Protein abundance in untreated wild-type immortalized mouse microglial (IMG) cells (rows 1–516 of 8263)

IMG cells are an immortalized microglial line derived from adult mouse brain. These untreated wild-type cells were grown for the same period as parallel cultures exposed to ethanol, lipopolysaccharide or interleukin-4, then harvested for whole-cell proteomics.

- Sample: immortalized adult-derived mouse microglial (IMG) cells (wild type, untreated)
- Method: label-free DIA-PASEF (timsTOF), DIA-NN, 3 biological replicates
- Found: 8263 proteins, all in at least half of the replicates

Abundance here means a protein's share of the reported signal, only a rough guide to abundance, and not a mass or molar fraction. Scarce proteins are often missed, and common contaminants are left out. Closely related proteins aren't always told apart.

rank	gene	accession	abundance (%)
1	Vim	P20152	0.41
2	Lgals3	P16110	0.39
3	H2bc7/H2bc3/H2bc12/…	P10853	0.31
4	Rpl14	Q9CR57	0.31
5	H1-2	P15864	0.29
6	Ldha	P06151	0.28
7	Actg1	P63260	0.28
8	Pkm	P52480	0.28
9	Eno1	P17182	0.28
10	H2ax	P27661	0.27
11	Tkt	P40142	0.27
12	Hsp90ab1	P11499	0.26
13	Eef1a1	P10126	0.26
14	Ncl	P09405	0.26
15	Pdia3	P27773	0.26
16	Nme1	P15532	0.25
17	Aldoa	P05064	0.25
18	Ppia	P17742	0.25
19	Rpl4	Q9D8E6	0.24
20	Gapdh	P16858	0.24
21	Tubb4b	P68372	0.24
22	Tuba1c	P68373	0.24
23	Prdx1	P35700	0.23
24	Rps27a	P62983	0.23
25	Atp5f1b	P56480	0.23
26	Eef2	P58252	0.21
27	Pfn1	P62962	0.21
28	Rpl12	P35979	0.21
29	Lcp1	Q61233	0.21
30	Hspa8	P63017	0.21
31	H4c1	P62806	0.2
32	Rps3	P62908	0.2
33	Pgk1	P09411	0.2
34	Mdh2	P08249	0.2
35	Hspe1	Q64433	0.19
36	Hspa5	P20029	0.19
37	H1-5	P43276	0.19
38	Lgals1	P16045	0.19
39	Cfl1	P18760	0.19
40	Rack1	P68040	0.19
41	Ran	P62827	0.19
42	H1-4	P43274	0.19
43	Rpl19	P84099	0.18
44	Txn	P10639	0.18
45	Arhgdia	Q99PT1	0.18
46	Nme2	Q01768	0.18
47	Calr	P14211	0.18
48	Rps16	P14131	0.18
49	Ctsb	P10605	0.18
50	Atp5a1	D3Z6F5	0.18
51	Slc25a5	P51881	0.18
52	H3-5/H3c1/H3c2/…	P02301	0.18
53	Capg	P24452	0.18
54	Pgam1	Q9DBJ1	0.18
55	Rps14	P62264	0.18
56	Eef1g	Q9D8N0	0.18
57	Hsp90b1	P08113	0.18
58	Hnrnpu	Q8VEK3	0.18
59	Hspa9	P38647	0.18
60	Fabp5	Q05816	0.17
61	Tpi1	P17751	0.17
62	Atp5f1a	Q03265	0.17
63	Ctsd	P18242	0.17
64	Eif4a1	P60843	0.17
65	Rps8	P62242	0.17
66	Rplp0	P14869	0.17
67	Rps6	P62754	0.17
68	Mif	P34884	0.17
69	Rpl6	P47911	0.17
70	Pcbp1	P60335	0.17
71	Gpi	P06745	0.17
72	Rps4x	P62702	0.17
73	Slc25a3	Q8VEM8	0.17
74	Rps12	P63323	0.16
75	Hnrnpa2b1	O88569	0.16
76	Tubb5	P99024	0.16
77	Npm1	Q61937	0.16
78	Hsp90aa1	P07901	0.16
79	Hspd1	P63038	0.16
80	Hint1	P70349	0.16
81	Pa2g4	P50580	0.16
82	Vdac2	Q60930	0.16
83	H2az1/H2az2	P0C0S6	0.16
84	Anp32b	Q9EST5	0.16
85	Rpl23	P62830	0.16
86	Pgd	Q9DCD0	0.16
87	Rps3a	P97351	0.16
88	Pcna	P17918	0.15
89	Msn	P26041	0.15
90	Rpl24	Q8BP67	0.15
91	Rpl7	P14148	0.15
92	Hnrnpab	Q99020	0.15
93	Rps20	P60867	0.15
94	Rpl5	P47962	0.15
95	Rpl27a	P14115	0.15
96	Rps9	Q6ZWN5	0.15
97	Rpl27	P61358	0.15
98	Eif5a	P63242	0.15
99	Rpl21	O09167	0.15
100	Rpl3	P27659	0.15
101	Rhoa	Q9QUI0	0.14
102	Cct3	P80318	0.14
103	Rpl8	P62918	0.14
104	Phb2	O35129	0.14
105	Hnrnpd	Q60668	0.14
106	Cs	Q9CZU6	0.14
107	Arf1	P84078	0.14
108	Rpl32	P62911	0.14
109	Sh3d21	Q7TSG5	0.14
110	H2ac4/H2ac6/H2ac7/…	C0HKE1	0.14
111	Rpl7a	P12970	0.14
112	Hnrnpf	Q9Z2X1	0.14
113	Hnrnpa3	Q8BG05	0.14
114	Rpsa	P14206	0.14
115	Rab1a	P62821	0.14
116	Rps18	P62270	0.13
117	Rps15a	P62245	0.13
118	P4hb	P09103	0.13
119	Rpl22	P67984	0.13
120	Pcbp2	Q61990	0.13
121	Ddx5	Q61656	0.13
122	Psap	Q61207	0.13
123	Rpl31	P62900	0.13
124	Rps24	P62849	0.13
125	Rps2	P25444	0.13
126	Rpl15	Q9CZM2	0.13
127	Rps11	P62281	0.13
128	Ybx1	P62960	0.13
129	Rpl11	Q9CXW4	0.13
130	Hnrnpk	P61979	0.13
131	Aldh2	P47738	0.13
132	Mdh1	P14152	0.13
133	Vcp	Q01853	0.13
134	Mtco2	P00405	0.13
135	Lyz2	P08905	0.13
136	Myl6	Q60605	0.13
137	Rpl13a	P19253	0.13
138	Rpl23a	P62751	0.13
139	Rpl18	P35980	0.13
140	Rpl35	Q6ZWV7	0.13
141	Got2	P05202	0.13
142	Lmna	P48678	0.13
143	Ctss	O70370	0.13
144	Srm	Q64674	0.13
145	Rpl30	P62889	0.12
146	Rpl28	P41105	0.12
147	Rab14	Q91V41	0.12
148	Rps27	Q6ZWU9	0.12
149	Phgdh	Q61753	0.12
150	Pebp1	P70296	0.12
151	Ywhaz	P63101	0.12
152	Gdi2	Q61598	0.12
153	Sod1	P08228	0.12
154	Rpl18a	P62717	0.12
155	Ahcy	P50247	0.12
156	Hnrnpa1	P49312	0.12
157	Rpl9	P51410	0.12
158	Rps28	P62858	0.12
159	Rpl36	P47964	0.12
160	Pabpc1	P29341	0.12
161	Rps27l	Q6ZWY3	0.12
162	Rpl39	P62892	0.12
163	Cct4	P80315	0.12
164	Vdac1	Q60932	0.12
165	Rpl17	Q9CPR4	0.11
166	Ptma	P26350	0.11
167	Nap1l1	P28656	0.11
168	Fus	P56959	0.11
169	Prdx4	O08807	0.11
170	Tuba4a	P68368	0.11
171	Rpl37a	P61514	0.11
172	Prdx2	Q61171	0.11
173	Fasn	P19096	0.11
174	Atp6v1a	P50516	0.11
175	Cltc	Q68FD5	0.11
176	Rplp1	P47955	0.11
177	Rpl13	P47963	0.11
178	Cct6a	P80317	0.11
179	Hmgb2	P30681	0.11
180	Rbbp7	Q60973	0.1
181	Cct2	P80314	0.1
182	Psma6	Q9QUM9	0.1
183	Rps23	P62267	0.1
184	Actr3	Q99JY9	0.1
185	Hspa4	Q61316	0.1
186	Naca	P70670	0.1
187	Hnrnpc	Q9Z204	0.1
188	Actr2	P61161	0.1
189	Atic	Q9CWJ9	0.1
190	Rplp2	P99027	0.1
191	Atp1a1	Q8VDN2	0.1
192	Srsf7	Q8BL97	0.1
193	Arhgdib	Q61599	0.099
194	Cbx3	P23198	0.099
195	Eef1d	P57776	0.098
196	Akr1a1	Q9JII6	0.098
197	C1qbp	O35658	0.098
198	Set	Q9EQU5	0.097
199	Syncrip	Q7TMK9	0.097
200	Lrrc59	Q922Q8	0.097
201	Tcp1	P11983	0.097
202	Rpl10a	P53026	0.096
203	Cct8	P42932	0.096
204	G6pdx	Q00612	0.096
205	Cap1	P40124	0.095
206	Hmgb1	P63158	0.095
207	Ctsz	Q9WUU7	0.095
208	Ssr1	Q9CY50	0.094
209	Rbm3	O89086	0.093
210	Cacybp	Q9CXW3	0.093
211	Rpl34	Q9D1R9	0.093
212	Rps21	Q9CQR2	0.092
213	Erp29	P57759	0.092
214	Fbl	P35550	0.092
215	Rab7a	P51150	0.092
216	Tmem120a	Q8C1E7	0.092
217	Rps25	P62852	0.091
218	St13	Q99L47	0.091
219	Ppp2r1a	Q76MZ3	0.091
220	Tpt1	P63028	0.091
221	Hprt1	P00493	0.091
222	G3bp1	P97855	0.09
223	Tardbp	Q921F2	0.089
224	Ppib	P24369	0.089
225	Phb1	P67778	0.089
226	Cct7	P80313	0.089
227	Cdc42	P60766	0.089
228	Ptbp2	Q91Z31	0.088
229	Gusb	P12265	0.088
230	Calm3	P0DP28	0.088
231	Khdrbs1	Q60749	0.088
232	Rac1	P63001	0.088
233	Oat	P29758	0.088
234	Nap1l4	Q78ZA7	0.088
235	Rsl1d1	Q8BVY0	0.087
236	Rps7	P62082	0.087
237	Coro1a	O89053	0.087
238	Srsf3	P84104	0.086
239	Mybbp1a	Q7TPV4	0.086
240	Hnrnph1	O35737	0.086
241	Rac2	Q05144	0.086
242	Usp14	Q9JMA1	0.085
243	Rpl29	P47915	0.085
244	Vat1	Q62465	0.085
245	Esd	Q9R0P3	0.084
246	Ptbp1	P17225	0.084
247	Rps19	Q9CZX8	0.084
248	Ywhae	P62259	0.084
249	Clic1	Q9Z1Q5	0.084
250	Impdh2	P24547	0.084
251	Rps29	P62274	0.084
252	Anxa5	P48036	0.084
253	Gna13	P27601	0.083
254	Aprt	P08030	0.083
255	Rpl26	P61255	0.083
256	Pdia6	Q922R8	0.083
257	Hnrnpl	Q8R081	0.082
258	Ssb	P32067	0.082
259	Rps10	P63325	0.081
260	Rps5	P97461	0.081
261	Ptprc	P06800	0.081
262	Ddx39b	Q9Z1N5	0.081
263	Vdac3	Q60931	0.081
264	Taldo1	Q93092	0.08
265	Slc25a4	P48962	0.08
266	Prdx3	P20108	0.08
267	Glud1	P26443	0.08
268	Lamp1	P11438	0.08
269	Ddx21	Q9JIK5	0.079
270	Rhog	P84096	0.079
271	Eef1b	O70251	0.078
272	Rpl10	Q6ZWV3	0.078
273	Fv4	P11370	0.078
274	Srsf1	Q6PDM2	0.078
275	Ckb	Q04447	0.077
276	Psma5	Q9Z2U1	0.077
277	Psma1	Q9R1P4	0.077
278	Shmt2	Q9CZN7	0.076
279	Serbp1	Q9CY58	0.076
280	Rbmxl1	Q91VM5	0.076
281	Canx	P35564	0.076
282	Cnbp	P53996	0.076
283	Cct5	P80316	0.076
284	Gnai2	P08752	0.075
285	Flna	Q8BTM8	0.075
286	Hsd17b10	O08756	0.075
287	Eif3b	Q8JZQ9	0.075
288	Fau	P62862	0.075
289	Macroh2a1	Q9QZQ8	0.075
290	Ptges3	Q9R0Q7	0.075
291	Park7	Q99LX0	0.074
292	Psat1	Q99K85	0.074
293	Dctn1	O08788	0.074
294	Rps17	P63276	0.074
295	Rpn1	Q91YQ5	0.074
296	Pfkp	Q9WUA3	0.074
297	Tagln2	Q9WVA4	0.074
298	Srsf2	Q62093	0.074
299	Aco2	Q99KI0	0.074
300	Hnrnpm	Q9D0E1	0.073
301	Arpc1b	Q9WV32	0.073
302	Cd68	P31996	0.073
303	Lamp2	P17047	0.072
304	Iqgap1	Q9JKF1	0.072
305	Nono	Q99K48	0.072
306	Prps2	Q9CS42	0.072
307	Atp5c1	Q8C2Q8	0.071
308	Arpc2	Q9CVB6	0.071
309	Blmh	Q8R016	0.071
310	Sh3bgrl	Q9JJU8	0.071
311	Rpl36a	P83882	0.071
312	Blvra	Q9CY64	0.07
313	Uba1	Q02053	0.07
314	Rcc2	Q8BK67	0.07
315	U2af2	P26369	0.07
316	Anxa2	P07356	0.07
317	Sema4b	Q62179	0.07
318	Paics	Q9DCL9	0.07
319	Parp1	P11103	0.069
320	Eif4e	P63073	0.069
321	Stard3	Q61542	0.069
322	Ppp1cc	P63087	0.069
323	Gnb1	P62874	0.069
324	Eif3c	Q8R1B4	0.068
325	Caprin1	Q60865	0.068
326	Rap1b	Q99JI6	0.068
327	Psmb1	O09061	0.068
328	Cox4i1	P19783	0.068
329	Akr1b1	P45376	0.068
330	Soat1	Q61263	0.067
331	Capza2	P47754	0.067
332	Tfrc	Q62351	0.067
333	Cdc37	Q61081	0.067
334	Wdr1	O88342	0.067
335	Gnb2	P62880	0.067
336	Rpl35a	O55142	0.067
337	Eif2s3x	Q9Z0N1	0.066
338	Idh2	P54071	0.066
339	Fkbp1a	P26883	0.066
340	Rps13	P62301	0.066
341	Atp5f1d	Q9D3D9	0.066
342	Capzb	P47757	0.066
343	Srsf6	Q3TWW8	0.066
344	Atp1b3	P97370	0.065
345	Ddost	O54734	0.065
346	Etfb	Q9DCW4	0.065
347	Tecr	Q9CY27	0.065
348	Tln1	P26039	0.065
349	Ddx3x	Q62167	0.065
350	Fkbp4	P30416	0.065
351	Eif3i	Q9QZD9	0.065
352	Ruvbl1	P60122	0.065
353	H1-3	P43277	0.065
354	Actn4	P57780	0.064
355	Dhx9	O70133	0.064
356	Hadhb	Q99JY0	0.064
357	Pdia4	P08003	0.064
358	Etf1	Q8BWY3	0.063
359	Uqcrc2	Q9DB77	0.063
360	Trim28	Q62318	0.063
361	Ahsa1	Q8BK64	0.063
362	Rnh1	Q91VI7	0.063
363	Nop2	Q922K7	0.063
364	Psma7	Q9Z2U0	0.063
365	Rars1	Q9D0I9	0.062
366	Etfa	Q99LC5	0.062
367	Por	P37040	0.062
368	Trap1	Q9CQN1	0.062
369	Vars1	Q9Z1Q9	0.062
370	Atp2a2	O55143	0.062
371	Kpnb1	P70168	0.062
372	Nars1	Q8BP47	0.062
373	Myh9	Q8VDD5	0.061
374	Acta2/Actc1	P62737	0.061
375	Prmt1	Q9JIF0	0.06
376	Lmnb1	P14733	0.06
377	Uqcrc1	Q9CZ13	0.059
378	Sfpq	Q8VIJ6	0.059
379	Ewsr1	Q61545	0.059
380	Ptpn6	P29351	0.059
381	Rab1b	Q9D1G1	0.059
382	Fabp4	P04117	0.059
383	Apex1	P28352	0.058
384	Nudc	O35685	0.058
385	Strap	Q9Z1Z2	0.058
386	Serpinb6	Q60854	0.057
387	Smc1a	Q9CU62	0.057
388	Hsd17b12	O70503	0.057
389	Bcat2	O35855	0.057
390	Ybx3	Q9JKB3	0.057
391	Isyna1	Q9JHU9	0.057
392	Prpf19	Q99KP6	0.057
393	Snrpd3	P62320	0.057
394	Arpc4	P59999	0.056
395	Txnl1	Q8CDN6	0.056
396	Fh	P97807	0.056
397	Ddx39a	Q8VDW0	0.056
398	Atp5po	Q9DB20	0.056
399	Atp6v1b2	P62814	0.056
400	Npc2	Q9Z0J0	0.056
401	Tufm	Q8BFR5	0.055
402	Ecpas	Q6PDI5	0.055
403	Stip1	Q60864	0.055
404	Aimp1	P31230	0.055
405	Lyn	P25911	0.055
406	Ccdc71	Q8VEG0	0.055
407	Atp5if1	O35143	0.055
408	Tmed10	Q9D1D4	0.055
409	Eprs1	Q8CGC7	0.055
410	Hnrnpa0	Q9CX86	0.055
411	Got1	P05201	0.055
412	Snd1	Q78PY7	0.055
413	Snu13	Q9D0T1	0.055
414	Snrpd2	P62317	0.054
415	Capza1	P47753	0.054
416	Ube2d2	P62838	0.054
417	Rab11b	P46638	0.054
418	Ywhag	P61982	0.054
419	Trmt10b	Q9D075	0.054
420	Dut	Q9CQ43	0.054
421	Rpn2	Q9DBG6	0.053
422	Eloc	P83940	0.053
423	Acat1	Q8QZT1	0.053
424	Anxa1	P10107	0.053
425	Prep	Q9QUR6	0.053
426	Cse1l	Q9ERK4	0.053
427	Aga	Q64191	0.053
428	Acly	Q91V92	0.053
429	Eif6	O55135	0.053
430	Ssrp1	Q08943	0.052
431	Raly	Q64012	0.052
432	Ppa1	Q9D819	0.052
433	Adh5	P28474	0.052
434	Pdhb	Q9D051	0.052
435	Atp1a3	Q6PIC6	0.052
436	Ipo5	Q8BKC5	0.052
437	Cndp2	Q9D1A2	0.052
438	Appl1	Q8K3H0	0.051
439	Khsrp	Q3U0V1	0.051
440	Fkbp2	P45878	0.051
441	Rbbp4	Q60972	0.051
442	Dpysl2	O08553	0.051
443	Brwd3	A2AHJ4	0.051
444	Idh1	O88844	0.051
445	Glrx3	Q9CQM9	0.051
446	Slc16a1	P53986	0.051
447	Suclg1	Q9WUM5	0.05
448	Oxct1	Q9D0K2	0.05
449	Rrm1	P07742	0.05
450	Tmpo	Q61033	0.05
451	Idh3a	Q9D6R2	0.05
452	Copg1	Q9QZE5	0.05
453	Stt3a	P46978	0.05
454	Snx5	Q9D8U8	0.05
455	Raet1c	O08604	0.05
456	Znf148	Q61624	0.05
457	Kpna2	P52293	0.05
458	Adss2	P46664	0.05
459	Eif3f	Q9DCH4	0.049
460	Erh	P84089	0.049
461	Ugt2b1	Q8R084	0.049
462	Prdx6	O08709	0.049
463	Nop58	Q6DFW4	0.049
464	Mfge8	P21956	0.048
465	Psmd2	Q8VDM4	0.048
466	Eif4b	Q8BGD9	0.048
467	Rrbp1	Q99PL5	0.048
468	Nop56	Q9D6Z1	0.048
469	Dusp3	Q9D7X3	0.048
470	Gart	Q64737	0.048
471	Alyref	O08583	0.048
472	Gsn	P13020	0.048
473	Rab5c	P35278	0.048
474	Psma4	Q9R1P0	0.047
475	Cstb	Q62426	0.047
476	Sumo2	P61957	0.047
477	Plek	Q9JHK5	0.047
478	Ostc	Q78XF5	0.047
479	Ifi204	P0DOV2	0.047
480	Hyou1	Q9JKR6	0.047
481	Psmc2	P46471	0.047
482	Psma3	O70435	0.047
483	Eif2s1	Q6ZWX6	0.047
484	Copb1	Q9JIF7	0.047
485	Pnp	P23492	0.047
486	Myof	Q69ZN7	0.047
487	Mthfd1l	Q3V3R1	0.046
488	Rtcb	Q99LF4	0.046
489	Lars1	Q8BMJ2	0.046
490	Nasp	Q99MD9	0.046
491	Elavl1	P70372	0.046
492	Cmpk1	Q9DBP5	0.046
493	Txnrd1	Q9JMH6	0.046
494	Coro1c	Q9WUM4	0.046
495	Mat2a	Q3THS6	0.045
496	Sh3bgrl3	Q91VW3	0.045
497	Ruvbl2	Q9WTM5	0.045
498	Btf3	Q64152	0.045
499	Ctsa	P16675	0.045
500	Psmb4	P99026	0.045
501	Eif3a	P23116	0.045
502	Ide	Q9JHR7	0.045
503	Gsto1	O09131	0.045
504	Ppid	Q9CR16	0.045
505	Grn	P28798	0.044
506	Dek	Q7TNV0	0.044
507	Kars1	Q99MN1	0.044
508	Qdpr	Q8BVI4	0.044
509	Itgb2	P11835	0.044
510	Ube2m	P61082	0.044
511	Fkbp3	Q62446	0.044
512	Nolc1	E9Q5C9	0.044
513	Ola1	Q9CZ30	0.044
514	Dars1	Q922B2	0.044
515	Prmt5	Q8CIG8	0.044
516	Eif4a3	Q91VC3	0.044

Vimentin and galectin-3 lead the list, followed by histones, glycolytic enzymes, ribosomal proteins and chaperones, a typical profile for proliferating myeloid cells in culture.